Title: Glycine max psaA (Photosystem I P700 chlorophyll a apoprotein A1) [Q2PMU3]

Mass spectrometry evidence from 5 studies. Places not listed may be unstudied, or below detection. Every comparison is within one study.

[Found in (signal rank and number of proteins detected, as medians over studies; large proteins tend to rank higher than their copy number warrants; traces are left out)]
leaf | rank 86 of 1800 (4 studies, 43 to 220)
leaf (Glycine max with Tetranychus urticae) | rank 180 of 840 (1 study)
root | rank 1900 of 5500 (1 study)

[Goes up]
leaves of soybean plants (Glycine max); Tetranychus urticae infestation (21 days) vs not infested: 6.2× (n=3)